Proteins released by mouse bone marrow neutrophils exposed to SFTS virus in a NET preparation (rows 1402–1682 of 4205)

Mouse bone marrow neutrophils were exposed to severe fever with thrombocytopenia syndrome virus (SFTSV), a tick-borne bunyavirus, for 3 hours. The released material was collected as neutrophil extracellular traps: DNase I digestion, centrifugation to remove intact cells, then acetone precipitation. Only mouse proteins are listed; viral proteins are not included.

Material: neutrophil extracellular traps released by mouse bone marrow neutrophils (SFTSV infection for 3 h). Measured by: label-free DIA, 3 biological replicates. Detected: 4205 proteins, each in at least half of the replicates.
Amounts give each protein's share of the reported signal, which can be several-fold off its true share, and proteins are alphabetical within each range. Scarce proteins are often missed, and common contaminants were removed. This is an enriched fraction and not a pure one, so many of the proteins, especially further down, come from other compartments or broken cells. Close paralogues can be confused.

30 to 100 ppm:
symbol	description	known_location
Acaca	Acetyl-CoA carboxylase 1	cytoplasm and cytosol
Aco1	Cytoplasmic aconitate hydratase	cytoplasm and cytosol
Adam10	Disintegrin and metalloproteinase domain-containing protein 10	cell membrane and Golgi
Adgre5	Adhesion G protein-coupled receptor E5	cell membrane and secreted
Adgrv1	Adhesion G-protein coupled receptor V1	cell membrane and cell projection
Adissp	Adipose-secreted signaling protein	secreted
Adpgk	ADP-dependent glucokinase	secreted
Agfg1	Arf-GAP domain and FG repeat-containing protein 1	nucleus and cytoplasmic vesicle
Ahctf1	Protein ELYS	chromosome and centromere
Ahcyl2/Ahcyl1	Putative adenosylhomocysteinase 3	cytoplasm and microsome
Aimp2	Aminoacyl tRNA synthase complex-interacting multifunctional protein 2	cytoplasm and cytosol
Ankrd13a	Ankyrin repeat domain-containing protein 13A	cell membrane and late endosome
Ankrd44	Serine/threonine-protein phosphatase 6 regulatory ankyrin repeat subunit B	
Ap3b1	AP-3 complex subunit beta-1	cytoplasmic vesicle and clathrin-coated vesicle membrane
Ap3d1	AP-3 complex subunit delta-1	cytoplasm and Golgi
Appl1	DCC-interacting protein 13-alpha	early endosome membrane and nucleus
Arglu1	Arginine and glutamate-rich protein 1	nucleus and chromosome
Arhgap30	Rho GTPase-activating protein 30	cytoplasmic vesicle
Arid3a	AT-rich interactive domain-containing protein 3A	nucleus and cytoplasm
Arih1	E3 ubiquitin-protein ligase ARIH1	cytoplasm and nucleus
Arl11	ADP-ribosylation factor-like protein 11	
Arrb1	Beta-arrestin-1	cytoplasm and nucleus
Atp5if1	ATPase inhibitor, mitochondrial	mitochondrion
Atp6ap2	Renin receptor	endoplasmic reticulum and lysosome
Atp6v1f	V-type proton ATPase subunit F	cytoplasmic vesicle and secretory vesicle
B4galt1	Beta-1,4-galactosyltransferase 1	Golgi and cell membrane
Babam1	BRISC and BRCA1-A complex member 1	cytoplasm and nucleus
Bcat2	Branched-chain-amino-acid aminotransferase, mitochondrial	mitochondrion
Bles03	UPF0696 protein C11orf68 homolog	
Bmp1	Bone morphogenetic protein 1	Golgi and secreted
Bud13	BUD13 homolog	nucleus
Ca1	Carbonic anhydrase 1	cytoplasm
Cadm1	Cell adhesion molecule 1	cell membrane and synaptic cell membrane
Casp8	Caspase-8	cytoplasm and nucleus
Cbx5	Chromobox protein homolog 5	nucleus and chromosome
Ccar2	Cell cycle and apoptosis regulator protein 2	nucleus and cytoplasm
Ccdc150	Coiled-coil domain-containing protein 150	
Cct6b	T-complex protein 1 subunit zeta-2	cytoplasm
Cdc5l	Cell division cycle 5-like protein	nucleus and cytoplasm
Chmp3	Charged multivesicular body protein 3	cytoplasm and cytosol
Chordc1	Cysteine and histidine-rich domain-containing protein 1	
Clec11a	C-type lectin domain family 11 member A	cytoplasm and secreted
Clip1	CAP-Gly domain-containing linker protein 1	cytoplasm and cytoskeleton
Cmtr1	Cap-specific mRNA (nucleoside-2'-O-)-methyltransferase 1	nucleus
Cnbp	CCHC-type zinc finger nucleic acid binding protein	nucleus and cytoplasm
Cnn3	Calponin-3	
Cntn1	Contactin-1	cell membrane
Col15a1	Collagen alpha-1(XV) chain	secreted and extracellular space
Col1a1	Collagen alpha-1(I) chain	secreted and extracellular space
Col1a2	Collagen alpha-2(I) chain	secreted and extracellular space
Col5a1	Collagen alpha-1(V) chain	secreted and extracellular space
Col7a1	Collagen alpha-1(VII) chain	secreted and extracellular space
Cops7b	COP9 signalosome complex subunit 7b	cytoplasm and nucleus
Cox5a	Cytochrome c oxidase subunit 5A, mitochondrial	mitochondrion
Cpox	Oxygen-dependent coproporphyrinogen-III oxidase, mitochondrial	mitochondrion
Cryzl1	Quinone oxidoreductase-like protein 1	early endosome
Csnk2a2	Casein kinase II subunit alpha'	nucleus and cytoplasm
Cstf2	Cleavage stimulation factor subunit 2	nucleus
Cstf3	Cleavage stimulation factor subunit 3	nucleus
Ctnna1	Catenin alpha-1	cytoplasm and cytoskeleton
Ctps2	CTP synthase 2	
Ctss	Cathepsin S	lysosome and secreted
Cttn	Src substrate cortactin	cytoplasm and cytoskeleton
Cyfip1	Cytoplasmic FMR1-interacting protein 1	cytoplasm and perinuclear region
Cyth2/Cyth1	Cytohesin-2	cell membrane and cytoplasm
Dap	Death-associated protein 1	
Dbi	Acyl-CoA-binding protein	endoplasmic reticulum and Golgi
Dcbld2	Discoidin, CUB and LCCL domain-containing protein 2	membrane
Dctn1	Dynactin subunit 1	cytoplasm and cytoskeleton
Dctpp1	dCTP pyrophosphatase 1	cytoplasm and cytosol
Ddost	Dolichyl-diphosphooligosaccharide--protein glycosyltransferase 48 kDa subunit	endoplasmic reticulum
Ddx17	Probable ATP-dependent RNA helicase DDX17	nucleus and nucleolus
Ddx3x	ATP-dependent RNA helicase DDX3X	cell membrane and nucleus
Ddx46	Probable ATP-dependent RNA helicase DDX46	nucleus and cajal body
Dhfr	Dihydrofolate reductase	mitochondrion and cytoplasm
Dhrs11	Dehydrogenase/reductase SDR family member 11	secreted
Dlst	Dihydrolipoyllysine-residue succinyltransferase component of 2-oxoglutarate dehydrogenase complex, mitochondrial	mitochondrion and nucleus
Dnajc2	DnaJ homolog subfamily C member 2	nucleus and cytoplasm
Dnmt1	DNA (cytosine-5)-methyltransferase 1	nucleus and cytoplasm
Dpp4	Dipeptidyl peptidase 4	secreted and cell membrane
Dync1i2	Cytoplasmic dynein 1 intermediate chain 2	cytoplasm and cytoskeleton
Ecpas	Proteasome adapter and scaffold protein ECM29	endoplasmic reticulum and endosome
Edf1	Endothelial differentiation-related factor 1	cytoplasm and nucleus
Ehd4	EH domain-containing protein 4	early endosome membrane and recycling endosome membrane
Eif1ax	Eukaryotic translation initiation factor 1A, X-chromosomal	cytoplasm
Eif2b5	Translation initiation factor eIF2B subunit epsilon	cytoplasm and cytosol
Eif2s2	Eukaryotic translation initiation factor 2 subunit 2	cytoplasm and cytosol
Elmo1	Engulfment and cell motility protein 1	cytoplasm and cell membrane
Elmo2/Elmo1	Engulfment and cell motility protein 2	cytoplasm and cytosol
Erap1	Endoplasmic reticulum aminopeptidase 1	endoplasmic reticulum
Evi2b	Protein EVI2B	membrane
F10	Coagulation factor X	secreted
Fabp5	Fatty acid-binding protein 5	cytoplasm and nucleus
Farsb	Phenylalanine--tRNA ligase beta subunit	cytoplasm
Fasn	Fatty acid synthase	cytoplasm and melanosome
Flot2	Flotillin-2	cell membrane and membrane
Fryl	FRY like transcription coactivator	
Gabpa	GA-binding protein alpha chain	nucleus
Gatd1	Glutamine amidotransferase-like class 1 domain-containing protein 1	secreted and early endosome
Gclc	Glutamate--cysteine ligase catalytic subunit	
Gltp	Glycolipid transfer protein	cytoplasm
Gm2a	Ganglioside GM2 activator	lysosome
Gripap1	GRIP1-associated protein 1	early endosome membrane and recycling endosome membrane
Gsk3b	Glycogen synthase kinase-3 beta	cytoplasm and nucleus
Gspt2/Gspt1	Eukaryotic peptide chain release factor GTP-binding subunit ERF3B	cytoplasm
Gtpbp1	GTP-binding protein 1	cytoplasm
Hcfc1	Host cell factor 1	nucleus and cytoplasm
Hebp2	Heme-binding protein 2	cytoplasm and mitochondrion
Hip1r	Huntingtin-interacting protein 1-related protein	cytoplasm and perinuclear region
Hnmt	Histamine N-methyltransferase	cytoplasm
Hnrnph3	Heterogeneous nuclear ribonucleoprotein H3	
Hnrnpll	Heterogeneous nuclear ribonucleoprotein L-like	
Hook3	Protein Hook homolog 3	cytoplasm and cytoskeleton
Hsd17b10	3-hydroxyacyl-CoA dehydrogenase type-2	mitochondrion
Hspa14	Heat shock 70 kDa protein 14	cytoplasm and cytosol
Iah1	Isoamyl acetate-hydrolyzing esterase 1 homolog	
Idh2	Isocitrate dehydrogenase [NADP], mitochondrial	mitochondrion
Igfbp4	Insulin-like growth factor-binding protein 4	secreted
Inpp5b	Type II inositol 1,4,5-trisphosphate 5-phosphatase	cytoplasm and cytosol
Ipo9	Importin-9	cytoplasm and nucleus
Itgal	Integrin alpha-L	cell membrane
Itpa	Inosine triphosphate pyrophosphatase	cytoplasm
Kpna4	Importin subunit alpha-3	cytoplasm and nucleus
Lars1	Leucine--tRNA ligase, cytoplasmic	cytoplasm
Lgmn	Legumain	lysosome
Lin7c	Protein lin-7 homolog C	cell membrane and basolateral cell membrane
Lrp1	Prolow-density lipoprotein receptor-related protein 1	cell membrane and membrane
Lrrc59	Leucine-rich repeat-containing protein 59	microsome membrane and endoplasmic reticulum
Lsm1	U6 snRNA-associated Sm-like protein LSm1	cytoplasm and p-body
Lsm6	U6 snRNA-associated Sm-like protein LSm6	cytoplasm and nucleus
Ltb4r	Leukotriene B4 receptor 1	cell membrane
Luc7l	Putative RNA-binding protein Luc7-like 1	
Lypla1	Acyl-protein thioesterase 1	cytoplasm and cell membrane
Lzic	Protein LZIC	
Map1lc3b	Microtubule-associated protein 1 light chain 3 beta	cytoplasmic vesicle and autophagosome membrane
Map1s	Microtubule-associated protein 1S	nucleus and cytoplasm
Map2k3	Dual specificity mitogen-activated protein kinase kinase 3	
Memo1	Protein MEMO1	
Metap2	Methionine aminopeptidase 2	cytoplasm
Mettl9	Protein-L-histidine N-pros-methyltransferase	endoplasmic reticulum and mitochondrion
Mri1	Methylthioribose-1-phosphate isomerase	cytoplasm and nucleus
Mta2	Metastasis-associated protein MTA2	nucleus
Mtrex	Exosome RNA helicase MTR4	nucleus and nucleoplasm
Myo18a	Unconventional myosin-XVIIIa	Golgi and cytoplasm
Myo1g	Unconventional myosin-Ig	cell membrane and cell projection
Naa10	N-alpha-acetyltransferase 10	cytoplasm and nucleus
Nasp	Nuclear autoantigenic sperm protein	cytoplasm and nucleus
Nbeal2	Neurobeachin-like protein 2	endoplasmic reticulum
Nbl1	Neuroblastoma suppressor of tumorigenicity 1	secreted
Ncbp2	Nuclear cap-binding protein subunit 2	nucleus and cytoplasm
Nip7	60S ribosome subunit biogenesis protein NIP7 homolog	nucleus and nucleolus
Nit2	Omega-amidase NIT2	cytoplasm
Nop56	Nucleolar protein 56	nucleus and nucleolus
Nras/Kras	GTPase NRas	cell membrane and Golgi
Nt5c3a	Cytosolic 5'-nucleotidase 3A	cytoplasm
Nt5dc1	5'-nucleotidase domain-containing protein 1	
Nub1	NEDD8 ultimate buster 1	nucleus
Nucb1	Nucleobindin-1	Golgi and cytoplasm
Osbp	Oxysterol-binding protein 1	cytoplasm and cytosol
Osbpl9	Oxysterol-binding protein-related protein 9	late endosome membrane and Golgi
Paip1	Polyadenylate-binding protein-interacting protein 1	cytoplasm
Pak1	Serine/threonine-protein kinase PAK 1	cytoplasm and cell junction
Pbdc1	Protein PBDC1	
Pcolce	Procollagen C-endopeptidase enhancer 1	secreted
Pdlim2	PDZ and LIM domain protein 2	cytoplasm and cytoskeleton
Pdlim5	PDZ and LIM domain protein 5	postsynaptic density and presynapse
Pdlim7	PDZ and LIM domain protein 7	cytoplasm and cytoskeleton
Pfdn2	Prefoldin subunit 2	nucleus and cytoplasm
Pfkp	ATP-dependent 6-phosphofructokinase, platelet type	cytoplasm
Pgm3	Phosphoacetylglucosamine mutase	
Pik3cd	Phosphatidylinositol 4,5-bisphosphate 3-kinase catalytic subunit delta isoform	cytoplasm
Pip4k2a	Phosphatidylinositol 5-phosphate 4-kinase type-2 alpha	cell membrane and nucleus
Pla2g15	Lysosomal phospholipase A and acyltransferase	secreted and lysosome
Plod1	Procollagen-lysine,2-oxoglutarate 5-dioxygenase 1	rough endoplasmic reticulum membrane
Plod2	Procollagen-lysine,2-oxoglutarate 5-dioxygenase 2	rough endoplasmic reticulum membrane
Plpbp	Pyridoxal phosphate homeostasis protein	
Pold1	DNA polymerase delta catalytic subunit	nucleus
Polr2h	DNA-directed RNA polymerases I, II, and III subunit RPABC3	nucleus and nucleolus
Ppie	Peptidyl-prolyl cis-trans isomerase E	nucleus
Ppp2r5a	Serine/threonine-protein phosphatase 2A 56 kDa regulatory subunit alpha isoform	cytoplasm and nucleus
Ppp2r5d	Serine/threonine-protein phosphatase 2A 56 kDa regulatory subunit	
Ppp3cb	Serine/threonine-protein phosphatase 2B catalytic subunit beta isoform	cytoplasm
Ppp6r1	Serine/threonine-protein phosphatase 6 regulatory subunit 1	cytoplasm
Ppwd1	Peptidylprolyl isomerase domain and WD repeat-containing protein 1	nucleus
Pqbp1	Polyglutamine-binding protein 1	nucleus and cytoplasmic granule
Prex1	Phosphatidylinositol 3,4,5-trisphosphate-dependent Rac exchanger 1 protein	cytoplasm and cytosol
Prkar2b	cAMP-dependent protein kinase type II-beta regulatory subunit	cytoplasm and cell membrane
Prkcb	Protein kinase C beta type	cytoplasm and nucleus
Prkcsh	Glucosidase 2 subunit beta	endoplasmic reticulum
Psmd5	26S proteasome non-ATPase regulatory subunit 5	
Psmd8	26S proteasome non-ATPase regulatory subunit 8	
Psme3ip1	PSME3-interacting protein	nucleus
Psmg2	Proteasome assembly chaperone 2	nucleus
Pter	N-acetyltaurine hydrolase	cytoplasm and cytosol
Ptpn7	Tyrosine-protein phosphatase non-receptor type 7	cytoplasm and cytoskeleton
Ptpn9	Tyrosine-protein phosphatase non-receptor type 9	cytoplasm
Puf60	Poly(U)-binding-splicing factor PUF60	nucleus
Pura	Transcriptional activator protein Pur-alpha	nucleus
Pycr3	Pyrroline-5-carboxylate reductase 3	cytoplasm
Pym1	Partner of Y14 and mago	cytoplasm and nucleus
Qars1	Glutamine--tRNA ligase	cytoplasm and cytosol
QNG1	Queuosine 5'-phosphate N-glycosylase/hydrolase	
Rab10	Ras-related protein Rab-10	cytoplasmic vesicle membrane and Golgi
Rab35	Ras-related protein Rab-35	cell membrane and membrane
Rab5b	Ras-related protein Rab-5B	cell membrane and early endosome membrane
Rabif	Guanine nucleotide exchange factor MSS4	
Rad23a	UV excision repair protein RAD23 homolog A	nucleus
Raly	RNA-binding protein Raly	nucleus
Ranbp3	Ran-binding protein 3	cytoplasm and nucleus
Rassf2	Ras association domain-containing protein 2	nucleus and cytoplasm
Rbbp6	E3 ubiquitin-protein ligase RBBP6	nucleus and nucleolus
Ripor2	Rho family-interacting cell polarization regulator 2	cytoplasm and cytoskeleton
Rnmt	mRNA cap guanine-N(7) methyltransferase	nucleus
Rock1	Rho-associated protein kinase 1	cytoplasm and cytoskeleton
Rpe	Ribulose-phosphate 3-epimerase	
Rpl29	Large ribosomal subunit protein eL29	cytoplasm
Rrbp1	Ribosome-binding protein 1	endoplasmic reticulum
Rtn3	Reticulon-3	endoplasmic reticulum and Golgi
Sap18	Histone deacetylase complex subunit SAP18	nucleus and cytoplasm
Sec22b	Vesicle-trafficking protein SEC22b	endoplasmic reticulum and Golgi
Sec23b	Protein transport protein Sec23B	cytoplasmic vesicle and copii-coated vesicle membrane
Sec24c	SEC24 homolog C, COPII coat complex component	
Sell	L-selectin	cell membrane
Septin2	Septin-2	cytoplasm and cytoskeleton
Serpinb9	Leukocyte elastase inhibitor	
Sf1	Splicing factor 1	nucleus
Sf3b4	Splicing factor 3B subunit 4	nucleus
Sf3b5	Splicing factor 3B subunit 5	nucleus
Shc1	SHC-transforming protein 1	cytoplasm and cell junction
Shmt2	Serine hydroxymethyltransferase, mitochondrial	mitochondrion and cytoplasm
Siglec1	Sialoadhesin	cell membrane and secreted
Slc3a2	Amino acid transporter heavy chain SLC3A2	apical cell membrane and cell membrane
Smarca5	SWI/SNF-related matrix-associated actin-dependent regulator of chromatin subfamily A member 5	nucleus and chromosome
Smc2	Structural maintenance of chromosomes protein 2	nucleus and cytoplasm
Smc4	Structural maintenance of chromosomes protein 4	nucleus and cytoplasm
Smu1	WD40 repeat-containing protein SMU1	cytoplasm and nucleus
Snf8	Vacuolar-sorting protein SNF8	cytoplasm and endosome membrane
Snrpc	U1 small nuclear ribonucleoprotein C	nucleus
Snrpf	Small nuclear ribonucleoprotein F	cytoplasm and cytosol
Sord	Sorbitol dehydrogenase	mitochondrion and cell projection
Spi1	Transcription factor PU.1	nucleus
Srp72	Signal recognition particle subunit SRP72	
Srrm1	Serine/arginine repetitive matrix protein 1	nucleus
Srsf5	Serine/arginine-rich splicing factor 5	nucleus
St3gal5	Lactosylceramide alpha-2,3-sialyltransferase	Golgi
Stat3	Signal transducer and activator of transcription 3	cytoplasm and nucleus
Stat5a/Stat5b	Signal transducer and activator of transcription 5A	cytoplasm and nucleus
Stk11	Serine/threonine-protein kinase STK11	nucleus and cytoplasm
Strap	Serine-threonine kinase receptor-associated protein	cytoplasm and nucleus
Strbp	Spermatid perinuclear RNA-binding protein	cytoplasm and cytoskeleton
Stxbp5	Syntaxin-binding protein 5	cytoplasm and cell membrane
Svil	Supervillin	cell membrane and cytoplasm
Taok3	Serine/threonine-protein kinase TAO3	cytoplasm and cell membrane
Tcerg1	Transcription elongation regulator 1	nucleus
Thoc3	THO complex subunit 3	nucleus
Thrap3	Thyroid hormone receptor-associated protein 3	nucleus and nucleoplasm
Tie1	Tyrosine-protein kinase receptor Tie-1	cell membrane
Tomm34	Mitochondrial import receptor subunit TOM34	cytoplasm and mitochondrion
Top1	DNA topoisomerase 1	nucleus and nucleolus
Tpd52l2	Tumor protein D54	
Tpr	Nucleoprotein TPR	nucleus and nuclear pore complex
Trip13	Pachytene checkpoint protein 2 homolog	
Trmt112	Multifunctional methyltransferase subunit TRM112-like protein	nucleus and nucleoplasm
Tsnax	Translin-associated protein X	cytoplasm and perinuclear region
Tufm	Elongation factor Tu, mitochondrial	mitochondrion
Uap1	UDP-N-acetylhexosamine pyrophosphorylase	cytoplasm and cytosol
Ubac2	Ubiquitin-associated domain-containing protein 2	endoplasmic reticulum
Ube2a	Ubiquitin-conjugating enzyme E2 A	late endosome and lysosome
Ube2z	Ubiquitin-conjugating enzyme E2 Z	cytoplasm and nucleus
Ube3a	Ubiquitin-protein ligase E3A	cytoplasm and nucleus
Ublcp1	Ubiquitin-like domain-containing CTD phosphatase 1	nucleus
Ubqln2	Ubiquilin-2	cytoplasm and nucleus
Umps	Uridine 5'-monophosphate synthase	
Vbp1	Prefoldin subunit 3	cytoplasm and nucleus
Vdac2	Non-selective voltage-gated ion channel VDAC2	mitochondrion and membrane
Vps25	Vacuolar protein-sorting-associated protein 25	cytoplasm and endosome membrane
Vps36	Vacuolar protein-sorting-associated protein 36	cytoplasm and endosome
Vrk1	Serine/threonine-protein kinase VRK1	nucleus and cytoplasm
Wdr48	WD repeat-containing protein 48	nucleus and cytoplasm
Wdr82	WD repeat-containing protein 82	nucleus and chromosome
Wnk1	Serine/threonine-protein kinase WNK1	cytoplasm and nucleus